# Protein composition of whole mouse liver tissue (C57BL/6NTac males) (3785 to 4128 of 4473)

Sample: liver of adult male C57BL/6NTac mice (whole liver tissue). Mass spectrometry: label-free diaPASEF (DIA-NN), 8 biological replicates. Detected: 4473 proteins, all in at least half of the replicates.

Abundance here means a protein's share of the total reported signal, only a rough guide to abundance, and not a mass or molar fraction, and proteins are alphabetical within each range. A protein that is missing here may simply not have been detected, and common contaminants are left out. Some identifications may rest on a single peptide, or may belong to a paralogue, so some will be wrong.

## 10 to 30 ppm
Abhd12 [Q99LR1]; Acnat1 [A2AKK5]; Alkbh7 [Q9D6Z0]; Arhgap10 [Q6Y5D8]; Arhgef1 [Q61210]; Arl8a/Arl8b [Q8VEH3]; Atp6ap1 [Q9R1Q9]; Aup1 [P70295]; Ccdc25 [Q78PG9]; Cd276 [Q8VE98]; Cd84 [Q18PI6]; Ciao1 [Q99KN2]; Cnot2 [Q8C5L3]; Crtc3 [Q91X84]; Ctbs [Q8R242]; Cyp4a12a [Q91WL5]; Dnmt1 [P13864]; Dync1i2 [O88487]; Eif4a3 [Q91VC3]; Elf1 [Q60775]; Faf1 [P54731]; Fam219a [Q9D772]; Fblim1 [Q71FD7]; Fxr2 [Q9WVR4]; Gtf2i [Q9ESZ8]; Hmg20b [Q9Z104]; Hnrnpul2 [Q00PI9]; Huwe1 [Q7TMY8]; Itga6 [Q61739].
Junb [P09450]; Ldah [Q8BVA5]; Lipc [P27656]; Lpl [P11152]; Lst1 [O08843]; Lyn [P25911]; Mbp [P04370]; Micos13 [Q8R404]; Mob1b/Mob1a [Q8BPB0]; Mrpl13 [Q9D1P0]; Mrps10 [Q80ZK0]; Mrps28 [Q9CY16]; Msln [Q61468]; Nbr1 [P97432]; Nfkbia [Q9Z1E3]; Npepps [Q11011]; Nradd [Q8CJ26]; Nudt4 [Q8R2U6]; Ig kappa chain V-V region L6 (P01638); Pde12 [Q3TIU4]; Pde2a [Q922S4]; Pdlim2 [Q8R1G6]; Pepd [Q11136]; Phkg2 [Q9DB30]; Poldip2 [Q91VA6]; Pphln1 [Q8K2H1]; Ppp4r1 [Q8K2V1]; Ptpn18 [Q61152]; Ptprf/Ptprd [A2A8L5].
Rab32 [Q9CZE3]; Rlim [Q9WTV7]; Rnf169 [E9Q7F2]; Rpap3 [Q9D706]; Rpl32 [P62911]; Sema4g [Q9WUH7]; Septin11 [Q8C1B7]; Sh2b1 [Q91ZM2]; Sirt2 [Q8VDQ8]; Sirt3 [Q8R104]; Spp1 [P10923]; Srebf1 [Q9WTN3]; Ss18 [Q62280]; Supt16h [Q920B9]; Tab3 [Q571K4]; Tmem38b [Q9DAV9]; Tuft1 [O08970]; Txnrd2 [Q9JLT4]; Ubtd1 [Q91WB7]; Zfpl1 [Q9DB43].

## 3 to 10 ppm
Abcb4 [P21440]; Abcf3 [Q8K268]; Acsf3 [Q3URE1]; Acss3 [Q14DH7]; Actl6a [Q9Z2N8]; Agk [Q9ESW4]; Ahcyl2 [Q68FL4]; Alas1 [Q8VC19]; Arfgef2 [A2A5R2]; Arhgap1 [Q5FWK3]; Arhgap25 [Q8BYW1]; Arhgap31 [A6X8Z5]; Arpc1a [Q9R0Q6]; Atcay [Q8BHE3]; Atp13a1 [Q9EPE9]; Atp2b1 [G5E829]; B3GNT2 [Q9Z222]; Bcas3 [Q8CCN5]; Bcl2l1 [Q64373]; Bcr [Q6PAJ1]; Bicral [Q8CHH5]; Birc6 [O88738]; Bop1 [P97452]; Bpgm [P15327]; C8g [Q8VCG4]; Cab39 [Q06138]; Calcoco1 [Q8CGU1]; Caskin2 [Q8VHK1].
Cbfb [Q08024]; Ccdc134 [Q8C7V8]; Ccdc28b [Q8CEG5]; Cd302 [Q9DCG2]; Cdc42ep2 [Q8JZX9]; Cep63 [Q3UPP8]; Cert1 [Q9EQG9]; Cfap97 [Q6ZPR1]; Clasrp [Q8CFC7]; Clptm1 [Q8VBZ3]; Coro1c [Q9WUM4]; Cpeb2 [Q812E0]; Cpne1 [Q8C166]; Cpsf7 [Q8BTV2]; Crocc [Q8CJ40]; Cryzl2 [Q3UNZ8]; Csf1r [P09581]; Ctnnbip1 [Q9JJN6]; Cul4b [A2A432]; Cutc [Q9D8X1]; Cyp7a1 [Q64505]; Dap3 [Q9ER88]; Dcp1a [Q91YD3]; Dmd [P11531]; Dpf3 [P58269]; Dph6 [Q9CQ28]; Dpm3 [Q9D1Q4]; Drg2 [Q9QXB9].
Ecd [Q9CS74]; Ecsit [Q9QZH6]; Eef1e1 [Q9D1M4]; Efna1 [P52793]; Eftud2 [O08810]; Eif2b5 [Q8CHW4]; Emc1 [Q8C7X2]; Emc3 [Q99KI3]; Ergic1 [Q9DC16]; Esyt1 [Q3U7R1]; Exosc7 [Q9D0M0]; Fabp4 [P04117]; Fam219b [Q14DQ1]; Fam3a [Q9D8T0]; Fdxr [Q61578]; Fermt2 [Q8CIB5]; Fgl1 [Q71KU9]; Fhl1 [P97447]; Flii [Q9JJ28]; Fmr1 [P35922]; Fndc3a [Q8BX90]; Foxa1 [P35582]; Foxp1 [P58462]; Frmd4a [Q8BIE6]; Frmd4b [Q920B0]; Fuom [Q8R2K1]; Gabpa [Q00422]; Gfm2 [Q8R2Q4].
Gfpt1 [P47856]; Gkap1 [Q9JMB0]; Glipr2 [Q9CYL5]; Gmeb2 [P58929]; Gmfg [Q9ERL7]; Gorab [Q8BRM2]; Gpatch4 [Q3TFK5]; Gpm6a [P35802]; Gtpbp1 [O08582]; H2-T3 [P14432]; Herpud1 [Q9JJK5]; Hmbox1 [Q8BJA3]; Hmgn2 [P09602]; Htatip2 [Q9Z2G9]; Idnk [Q8R0J8]; Igkv9-120 [P01639]; Ilf2 [Q9CXY6]; Ints12 [Q9D168]; Iqgap1 [Q9JKF1]; Iqsec1 [Q8R0S2]; Itga2b [Q9QUM0]; Itgb3 [O54890]; Itpr1 [P11881]; Kank2 [Q8BX02]; Kdm3b [Q6ZPY7]; Kpna4 [O35343]; L3hypdh [Q9CXA2]; Lbr [Q3U9G9].
Lgals3 [P16110]; Ly75 [Q60767]; Lyplal1 [Q3UFF7]; Lysmd1 [Q9D0E3]; Maip1 [Q8BHE8]; Manba [Q8K2I4]; Map2k4 [P47809]; Mark2 [Q05512]; Mb [P04247]; Mcat [Q8R3F5]; Med11 [Q9D8C6]; Mindy2 [Q6PDI6]; Mrpl18 [Q9CQL5]; Mrpl45 [Q9D0Q7]; Mrps21 [P58059]; Mrps35 [Q8BJZ4]; Mt1 [P02802]; Mt2 [P02798]; Mtcl1 [Q3UHU5]; Mthfs [Q9D110]; Mtif2 [Q91YJ5]; Myct1 [Q8R411]; Myh3 [P13541]; Myl6b [Q8CI43]; Myo1c [Q9WTI7]; Myo6 [Q64331]; N4bp2l2 [Q8JZS6]; Naa50 [Q6PGB6].
Nags [Q8R4H7]; Ncbp2 [Q9CQ49]; Nifk [Q91VE6]; Nln [Q91YP2]; Nsf [P46460]; Nt5c3b [Q3UFY7]; Nudcd1 [Q6PIP5]; Nup54 [Q8BTS4]; Osbpl9 [A2A8Z1]; Ig kappa chain V-V region MOPC 173 (P01643); P4ha1 [Q60715]; Paip2b [Q91W45]; Pak1/Pak2 [O88643]; Papola [Q61183]; Patj [Q63ZW7]; Pcsk5 [Q04592]; Pear1 [Q8VIK5]; Pex1 [Q5BL07]; Pfkl [P12382]; Pglyrp2 [Q8VCS0]; Pkig [O70139]; Pkn1 [P70268]; Pla2g12a [Q9EPR2]; Pla2g15 [Q8VEB4]; Plac9 [Q8K262]; Plcb1 [Q9Z1B3]; Plscr3 [Q9JIZ9]; Pnpla6 [Q3TRM4].
Pom121 [Q8K3Z9]; Ppic [P30412]; Ppp1ca/Ppp1cb/Ppp1cc [P62137]; Ppp2ca [P63330]; Ppp6r2 [Q8R3Q2]; Prkra [Q9WTX2]; Proc [P33587]; Prpf6 [Q91YR7]; Prr16 [A3KMN5]; Psmd10 [Q9Z2X2]; Psmd12 [Q9D8W5]; Psmd8 [Q9CX56]; Ptpn6 [P29351]; Ptprd [Q64487]; Purb [O35295]; Pwp1 [Q99LL5]; Uncharacterized protein C3orf18 homolog (Q8BGK9); R3hdm2 [Q80TM6]; Rab3ip [Q68EF0]; Rab4a [P56371]; Rabgef1 [Q9JM13]; Rabggta [Q9JHK4]; Rangrf [Q9JIB0]; Rbis [Q0VG62]; Rbmx [Q9WV02]; Rbx1 [P62878]; Rcor1 [Q8CFE3]; Relch [Q148V7].
Rfc1 [P35601]; Rfx5 [Q9JL61]; Rgl3 [Q3UYI5]; Rhog [P84096]; Rnf6 [Q9DBU5]; Rp2 [Q9EPK2]; Rpain [Q9CWY9]; Rprd1a [Q8VDS4]; Saa4 [P31532]; Scamp2 [Q9ERN0]; Scarf1 [Q5ND28]; Scoc [Q78YZ6]; Scyl2 [Q8CFE4]; Sdhaf1 [Q3U276]; Sec23b [Q9D662]; Serpinb6 [Q60854]; Setd3 [Q91WC0]; Sfxn2 [Q925N2]; Shb [Q6PD21]; Sil1 [Q9EPK6]; Slc4a2 [P13808]; Slco2a1 [Q9EPT5]; Smad2/Smad3/Smad9 [Q62432]; Smg9 [Q9DB90]; Smpd1 [Q04519]; Smpd2 [O70572]; Snrpb2 [Q9CQI7]; Snx4 [Q91YJ2].
Srp9 [P49962]; Stxbp6 [Q8R3T5]; Sumf1 [Q8R0F3]; Sumo1 [P63166]; Swap70 [Q6A028]; Tapbpl [Q8VD31]; Tbc1d10a [P58802]; Tbcc [Q8VCN9]; Tbl2 [Q9R099]; Tfr2 [Q9JKX3]; Thbd [P15306]; Thbs1 [P35441]; Thoc3 [Q8VE80]; Thsd1 [Q9JM61]; Tm9sf3 [Q9ET30]; Tmbim1 [Q8BJZ3]; Tmed2 [Q9R0Q3]; Tmem150a [Q91WN2]; Tmem179b [Q9CY24]; Tmem214 [Q8BM55]; Tmem254 [P0DN89]; Tmem33 [Q9CR67]; Tmem9 [Q9CR23]; Tmx2 [Q9D710]; Trim44 [Q9QXA7]; Tspan8 [Q8R3G9]; Ube4a [E9Q735]; Ufl1 [Q8CCJ3].
Unk [Q8BL48]; Uqcrq [Q9CQ69]; Usp16 [Q99LG0]; Vac14 [Q80WQ2]; Vgll4 [Q80V24]; Vipas39 [Q8BGQ1]; Vps13c [Q8BX70]; Vsig10 [D3YX43]; Wdr77 [Q99J09]; Wrnip1 [Q91XU0]; Ybx2 [Q9Z2C8]; Zfx [P17012]; Zkscan1 [Q8BGS3]; Zw10 [O54692].